# Early anion-exchange fraction versus whole guanidine extract of human thoracic aortic aneurysm tissue [1-277 of 554]

Guanidine extracts of aneurysmal human thoracic aorta were passed over diethylaminoethyl (DEAE) anion-exchange resin, and the first bound peak, eluted at moderate salt, was compared with the unfractionated extract. Anion exchange retains negatively charged proteins, so the fraction should favour acidic proteins that bind less tightly than glycosaminoglycan-rich proteoglycans. Samples were deglycosylated and analysed by label-free mass spectrometry.

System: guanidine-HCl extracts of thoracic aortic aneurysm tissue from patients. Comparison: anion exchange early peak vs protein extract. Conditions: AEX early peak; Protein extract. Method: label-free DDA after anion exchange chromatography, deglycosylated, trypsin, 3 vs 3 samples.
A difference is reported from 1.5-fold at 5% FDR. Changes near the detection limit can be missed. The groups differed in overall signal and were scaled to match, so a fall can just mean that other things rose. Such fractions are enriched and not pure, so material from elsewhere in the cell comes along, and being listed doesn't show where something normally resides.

Of 1154 proteins tested, 316 were higher and 238 lower in “AEX early peak” than in “Protein extract”.

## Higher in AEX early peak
Protein canopy homolog 2 (CNPY2): 60x; Acidic leucine-rich nuclear phosphoprotein 32 family member E (ANP32E): 39x; Caprin-1 (CAPRIN1): 36x; Charged multivesicular body protein 4b (CHMP4B): 35x; Dickkopf-related protein 3 (DKK3): 34x; Signal transducing adapter molecule 2 (STAM2): 30x; Leucine-rich repeat flightless-interacting protein 1 (LRRFIP1): 30x; Translocon-associated protein subunit alpha (SSR1): 27x; Complement component 1 Q subcomponent-binding protein, mitochondrial (C1QBP): 25x; Amyloid-beta precursor protein (APP): 24x.
Protein SET (SET/SETSIP): 22x; Eukaryotic translation initiation factor 3 subunit J (EIF3J): 20x; Coagulation factor IX (F9): 20x; Integrin beta-like protein 1 (ITGBL1): 20x; Tropomyosin alpha-4 chain (TPM4): 20x; Nucleobindin-2 (NUCB2): 20x; Hepatoma-derived growth factor (HDGF): 19x; Sushi domain-containing protein 5 (SUSD5): 19x; HCLS1-binding protein 3 (HS1BP3): 19x; Tight junction protein 1 (TJP1): 18x.
Nucleolin (NCL): 18x; Tropomyosin alpha-1 chain (TPM1): 17x; S-phase kinase-associated protein 1 (SKP1): 17x; Tropomyosin alpha-3 chain (TPM3): 17x; Calmodulin-3 (CALM3/CALM2/CALM1): 16x; Calreticulin (CALR): 16x; Peptidyl-prolyl cis-trans isomerase FKBP9 (FKBP9): 16x; Protein disulfide-isomerase A4 (PDIA4): 16x; Protein LZIC (LZIC): 16x; Chromobox protein homolog 1 (CBX1): 16x.
SPARC (SPARC): 16x; Protein disulfide-isomerase A6 (PDIA6): 16x; Growth arrest-specific protein 6 (GAS6): 15x; High mobility group protein B1 (HMGB1): 15x; Tetratricopeptide repeat protein 1 (TTC1): 15x; Enolase-phosphatase E1 (ENOPH1): 15x; Nuclear ubiquitous casein and cyclin-dependent kinase substrate 1 (NUCKS1): 15x; Complement C1s subcomponent (C1S): 14x; Hematopoietic progenitor cell antigen CD34 (CD34): 14x; Protein disulfide-isomerase (P4HB): 14x.
Calumenin (CALU): 13x; Protein kinase C and casein kinase substrate in neurons protein 2 (PACSIN2): 13x; Nucleobindin-1 (NUCB1): 13x; Protein phosphatase 1 regulatory subunit 12C (PPP1R12C): 13x; Prothrombin (F2): 12x; Coiled-coil domain-containing protein 6 (CCDC6): 12x; Nexilin (NEXN): 12x; Glucosidase 2 subunit beta (PRKCSH): 12x; Latent-transforming growth factor beta-binding protein 4 (LTBP4): 12x; Alpha-actinin-2 (ACTN2): 12x.
Acidic leucine-rich nuclear phosphoprotein 32 family member B (ANP32B): 12x; A-kinase anchor protein 12 (AKAP12): 12x; Endoplasmic reticulum resident protein 44 (ERP44): 12x; Tropomyosin beta chain (TPM2): 12x; Transformer-2 protein homolog beta (TRA2B): 11x; Sortilin (SORT1): 11x; Leucine-rich repeat flightless-interacting protein 2 (LRRFIP2): 11x; Osteoclast-stimulating factor 1 (OSTF1): 11x; PALM2-AKAP2 fusion protein (PALM2AKAP2): 11x; Protein prune homolog 2 (PRUNE2): 11x.
von Willebrand factor (VWF): 11x; Target of Myb1 membrane trafficking protein (TOM1): 11x; Nascent polypeptide-associated complex subunit alpha, muscle-specific form (NACA): 11x; Osteomodulin (OMD): 10x; CD5 antigen-like (CD5L): 10x; Serine/arginine-rich splicing factor 2 (SRSF2): 10x; Membrane-associated progesterone receptor component 1 (PGRMC1): 9.5x; Lumican (LUM): 9.4x; Abl interactor 1 (ABI1): 9.4x; Thioredoxin domain-containing protein 5 (TXNDC5): 9.4x.
Myosin light polypeptide 6 (MYL6): 9.3x; SPARC-like protein 1 (SPARCL1): 9x; Tight junction protein 2 (TJP2): 8.8x; Nucleosome assembly protein 1-like 1 (NAP1L1): 8.7x; Myosin regulatory light chain 12B (MYL12B): 8.5x; Hsp90 co-chaperone Cdc37 (CDC37): 8.4x; Synemin (SYNM): 8.3x; Centrin-2 (CETN2/CETN1): 8.2x; Golgi apparatus protein 1 (GLG1): 8.2x; Serine/arginine-rich splicing factor 1 (SRSF1): 8.1x.
Ubiquitin carboxyl-terminal hydrolase isozyme L3 (UCHL3): 8x; Nucleophosmin (NPM1): 7.9x; Protein phosphatase 1B (PPM1B): 7.8x; Heterogeneous nuclear ribonucleoproteins C1/C2 (HNRNPC/HNRNPCL1/HNRNPCL3/…): 7.7x; Chromobox protein homolog 3 (CBX3): 7.7x; Protein NOXP20 (FAM114A1): 7.7x; Plastin-2 (LCP1): 7.6x; Fibulin-1 (FBLN1): 7.5x; Eukaryotic peptide chain release factor GTP-binding subunit ERF3A (GSPT1): 7.5x; Epidermal growth factor receptor substrate 15 (EPS15): 7.4x.
Hsc70-interacting protein (ST13/ST13P5/ST13P4): 7.4x; Fibrillin-1 (FBN1): 7.4x; 14-3-3 protein beta/alpha (YWHAB): 7.4x; Elongation factor 1-beta (EEF1B2): 7.2x; 26S proteasome non-ATPase regulatory subunit 4 (PSMD4): 7.1x; Reticulocalbin-1 (RCN1): 6.9x; Eukaryotic translation initiation factor 4 gamma 1 (EIF4G1): 6.8x; Glutaredoxin-3 (GLRX3): 6.8x; Transitional endoplasmic reticulum ATPase (VCP): 6.8x; Leucine zipper transcription factor-like protein 1 (LZTFL1): 6.8x.
Eukaryotic translation initiation factor 5A-1 (EIF5A/EIF5AL1/EIF5A2): 6.7x; Liprin-beta-1 (PPFIBP1): 6.7x; Elongation factor 1-delta (EEF1D): 6.7x; RILP-like protein 1 (RILPL1): 6.5x; Mannan-binding lectin serine protease 1 (MASP1): 6.5x; 14-3-3 protein epsilon (YWHAE): 6.5x; Microtubule-associated protein RP/EB family member 1 (MAPRE1): 6.5x; Ferritin heavy chain (FTH1): 6.5x; Protein phosphatase 1 regulatory subunit 12A (PPP1R12A): 6.4x; 14-3-3 protein zeta/delta (YWHAZ): 6.3x.
Fibulin-5 (FBLN5): 6.3x; Vitamin K-dependent protein S (PROS1): 6.2x; Spermine synthase (SMS): 6.2x.

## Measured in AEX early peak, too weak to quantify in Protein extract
Protein canopy homolog 4 (CNPY4): 3/3 replicates; Protein mago nashi homolog (MAGOH/MAGOHB): 3/3 replicates; Reticulocalbin-3 (RCN3): 3/3 replicates; Phosphatidylinositol-3-phosphate phosphatase MTMR7 (MTMR7): 3/3 replicates; Coagulation factor X (F10): 3/3 replicates; Phosducin-like protein 3 (PDCL3): 3/3 replicates; RNA-binding protein 8A (RBM8A): 3/3 replicates; Glycine cleavage system H protein, mitochondrial (GCSH): 3/3 replicates.
182 kDa tankyrase-1-binding protein (TNKS1BP1): 3/3 replicates; Follistatin (FST): 3/3 replicates; Protein disulfide isomerase CRELD2 (CRELD2): 3/3 replicates; Hematopoietic lineage cell-specific protein (HCLS1): 3/3 replicates; Coiled-coil domain-containing protein 102A (CCDC102A): 3/3 replicates; High mobility group nucleosome-binding domain-containing protein 5 (HMGN5): 3/3 replicates; C-type lectin domain family 11 member A (CLEC11A): 3/3 replicates; Nesprin-2 (SYNE2): 3/3 replicates.
45 kDa calcium-binding protein (SDF4): 3/3 replicates; Zinc finger CCCH domain-containing protein 15 (ZC3H15): 3/3 replicates; Diablo IAP-binding mitochondrial protein (DIABLO): 3/3 replicates; Probable RNA-binding protein EIF1AD (EIF1AD): 3/3 replicates.

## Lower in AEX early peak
Lysozyme C (LYZ): 150x; Properdin (CFP): 85x; Tetranectin (CLEC3B): 54x; Cytoplasmic dynein 1 heavy chain 1 (DYNC1H1): 41x; Vitamin D-binding protein (GC): 36x; Zinc-alpha-2-glycoprotein (AZGP1): 35x; Beta-2-glycoprotein 1 (APOH): 32x; Glycogenin-1 (GYG1): 30x; UMP-CMP kinase (CMPK1): 21x; Complement factor H (CFH): 17x; Unconventional myosin-Ic (MYO1C): 16x; Retinoic acid receptor responder protein 2 (RARRES2): 15x; Phosphatidylethanolamine-binding protein 1 (PEBP1): 15x; Heterogeneous nuclear ribonucleoproteins A2/B1 (HNRNPA2B1): 14x; Complement factor I (CFI): 14x; Beta-2-microglobulin (B2M): 14x; Small ribosomal subunit protein uS5 (RPS2): 13x.
Neuroblast differentiation-associated protein AHNAK (AHNAK): 13x; Collagen alpha-2(VI) chain (COL6A2): 13x; Serotransferrin (TF): 11x; Ribonuclease pancreatic (RNASE1): 11x; Somatomedin-B and thrombospondin type-1 domain-containing protein (SBSPON): 11x; ATP synthase peripheral stalk subunit OSCP, mitochondrial (ATP5PO): 10x; Glutamate dehydrogenase 1, mitochondrial (GLUD1/GLUD2): 10x; Protein phosphatase 1 regulatory subunit 14A (PPP1R14A): 10x; Dual specificity protein phosphatase 3 (DUSP3): 8.8x; Stress-induced-phosphoprotein 1 (STIP1): 8.7x; Large ribosomal subunit protein uL3 (RPL3): 8.5x; CD59 glycoprotein (CD59): 8.4x; Collagen alpha-2(I) chain (COL1A2): 8.3x; Sorting nexin-12 (SNX12/SNX3): 8.3x; Alpha-1-acid glycoprotein 2 (ORM2): 8x; Adapter molecule crk (CRK): 8x; Collagen alpha-1(VI) chain (COL6A1): 7.9x.
Transgelin (TAGLN): 7.7x; Laminin subunit beta-1 (LAMB1): 7.5x; Polypyrimidine tract-binding protein 1 (PTBP1): 7.5x; Tryptophan--tRNA ligase, cytoplasmic (WARS1): 7.5x; Apolipoprotein B-100 (APOB): 7.5x; Complement factor H-related protein 1 (CFHR1): 7.4x; Superoxide dismutase [Cu-Zn] (SOD1): 7.3x; IST1 homolog (IST1): 6.7x; 26S proteasome regulatory subunit 4 (PSMC1): 6.6x; Peptidyl-prolyl cis-trans isomerase B (PPIB): 6.5x; Heterogeneous nuclear ribonucleoprotein M (HNRNPM): 6.4x; Alpha-1B-glycoprotein (A1BG): 6.4x; Collagen alpha-3(VI) chain (COL6A3): 6.3x; Parkinson disease protein 7 (PARK7): 6.1x; Laminin subunit gamma-1 (LAMC1): 6x; Myosin-9 (MYH9): 5.9x; Laminin subunit beta-2 (LAMB2): 5.6x.
Transgelin-2 (TAGLN2): 5.6x; D-dopachrome decarboxylase (DDT/DDTL): 5.6x; Flavin reductase (NADPH) (BLVRB): 5.6x; Unconventional myosin-Id (MYO1D): 5.6x; Annexin A7 (ANXA7): 5.5x; Collagen alpha-1(IV) chain (COL4A1): 5.4x; Annexin A1 (ANXA1): 5.4x; Stress-70 protein, mitochondrial (HSPA9): 5.4x; Large ribosomal subunit protein uL18 (RPL5): 5.4x; Calponin-1 (CNN1): 5.3x; Heat shock protein beta-7 (HSPB7): 5.3x; Adenylate kinase isoenzyme 1 (AK1): 5.1x; Insulin-like growth factor-binding protein 7 (IGFBP7): 4.9x; Lupus La protein (SSB): 4.9x; Cofilin-2 (CFL2): 4.9x; Kinectin (KTN1): 4.9x; Four and a half LIM domains protein 5 (FHL5): 4.8x.
Proteasome activator complex subunit 1 (PSME1): 4.8x; 1,4-alpha-glucan-branching enzyme (GBE1): 4.7x; MICOS complex subunit MIC60 (IMMT): 4.5x; Glycerol-3-phosphate dehydrogenase 1-like protein (GPD1L): 4.5x; Immunoglobulin kappa variable 2-24 (IGKV2-24/IGKV2D-24): 4.5x; ADP/ATP translocase 1 (SLC25A4/SLC25A6): 4.5x; Collagen alpha-1(XVI) chain (COL16A1): 4.5x; Fibrinogen beta chain (FGB): 4.4x; Decorin (DCN): 4.4x; Galectin-3 (LGALS3): 4.4x; Alpha-2-HS-glycoprotein (AHSG): 4.4x; Proteasome subunit beta type-1 (PSMB1): 4.4x; CCN family member 3 (CCN3): 4.3x; Myosin-11 (MYH11): 4.3x; Plasminogen (PLG): 4.3x; Transmembrane emp24 domain-containing protein 10 (TMED10): 4.3x; Fibrinogen alpha chain (FGA): 4.3x.
SPARC-related modular calcium-binding protein 2 (SMOC2): 4.2x; Heterogeneous nuclear ribonucleoprotein R (HNRNPR): 4.1x; Vinexin (SORBS3): 4.1x; Procollagen C-endopeptidase enhancer 1 (PCOLCE): 4.1x; Apolipoprotein A-I (APOA1): 4x; Immunoglobulin lambda-like polypeptide 5 (IGLL5/IGLC1): 4x; Ubiquitin-conjugating enzyme E2 L3 (UBE2L3/UBE2L5): 3.9x; BAG family molecular chaperone regulator 3 (BAG3): 3.8x; Myosin-10 (MYH10): 3.8x; Collagen alpha-2(IV) chain (COL4A2): 3.7x; Lysyl oxidase homolog 1 (LOXL1): 3.7x; Small ribosomal subunit protein eS10 (RPS10): 3.6x; Hemopexin (HPX): 3.6x; Small ribosomal subunit protein eS1 (RPS3A): 3.6x; Small ribosomal subunit protein eS4, X isoform (RPS4X/RPS4Y1): 3.6x; Enoyl-CoA hydratase, mitochondrial (ECHS1): 3.6x; ATP-dependent RNA helicase DDX1 (DDX1): 3.6x.
Immunoglobulin kappa variable 1D-39 (IGKV1D-39/IGKV1-39): 3.5x; Protein disulfide-isomerase A3 (PDIA3): 3.4x; Fibrinogen gamma chain (FGG): 3.4x; Malate dehydrogenase, mitochondrial (MDH2): 3.4x; Large ribosomal subunit protein eL8 (RPL7A): 3.4x; Peroxiredoxin-5, mitochondrial (PRDX5): 3.4x; Cofilin-1 (CFL1): 3.3x; Profilin-1 (PFN1): 3.3x; Ribosome maturation protein SBDS (SBDS): 3.3x; Small ribosomal subunit protein eS12 (RPS12): 3.2x; Serine/threonine-protein phosphatase 2A catalytic subunit alpha isoform (PPP2CA/PPP2CB): 3.1x.

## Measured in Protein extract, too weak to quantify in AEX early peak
Complement factor D (CFD): 3/3 replicates; Adapter SH3BGRL (SH3BGRL): 3/3 replicates; Eukaryotic translation initiation factor 4H (EIF4H): 3/3 replicates; Alpha-1-acid glycoprotein 1 (ORM1): 3/3 replicates; Fatty acid-binding protein, heart (FABP3): 3/3 replicates; Metalloproteinase inhibitor 1 (TIMP1): 3/3 replicates; Peptidyl-prolyl cis-trans isomerase FKBP2 (FKBP2): 3/3 replicates; Macrophage-capping protein (CAPG): 3/3 replicates; Retinol-binding protein 4 (RBP4): 3/3 replicates; Myeloid-associated differentiation marker (MYADM): 3/3 replicates; Small ribosomal subunit protein eS19 (RPS19): 3/3 replicates; Dolichyl-diphosphooligosaccharide--protein glycosyltransferase subunit 1 (RPN1): 3/3 replicates; Delta-sarcoglycan (SGCD): 3/3 replicates; Peptidyl-prolyl cis-trans isomerase FKBP3 (FKBP3): 3/3 replicates; Afamin (AFM): 3/3 replicates; Programmed cell death protein 10 (PDCD10): 3/3 replicates; 28 kDa heat- and acid-stable phosphoprotein (PDAP1): 3/3 replicates; Omega-amidase NIT2 (NIT2): 3/3 replicates; CCHC-type zinc finger nucleic acid binding protein (CNBP): 3/3 replicates; ATP synthase F(1) complex subunit delta, mitochondrial (ATP5F1D): 3/3 replicates; N(G),N(G)-dimethylarginine dimethylaminohydrolase 1 (DDAH1): 3/3 replicates; ADP-ribosyl cyclase/cyclic ADP-ribose hydrolase 2 (BST1): 3/3 replicates; Bifunctional glutamate/proline--tRNA ligase (EPRS1): 3/3 replicates; Ras-related protein Rab-14 (RAB14): 3/3 replicates.
Torsin-1A-interacting protein 1 (TOR1AIP1): 3/3 replicates; Protein enabled homolog (ENAH): 3/3 replicates; Laminin subunit alpha-4 (LAMA4): 3/3 replicates; Interferon-inducible double-stranded RNA-dependent protein kinase activator A (PRKRA): 3/3 replicates; 26S proteasome non-ATPase regulatory subunit 9 (PSMD9): 3/3 replicates; Ornithine aminotransferase, mitochondrial (OAT): 3/3 replicates; Inosine-5'-monophosphate dehydrogenase 2 (IMPDH2): 3/3 replicates.

Proteins that rise include acidic nuclear proteins such as ANP32E, SET and nucleolin, ER luminal calcium-binding proteins such as calreticulin, PDIA4 and nucleobindin-2, and coagulation factors IX and X, whose Gla domains carry many negative charges. Basic or weakly binding proteins such as lysozyme, properdin and tetranectin fall. The differences reflect chromatographic behaviour, not tissue biology.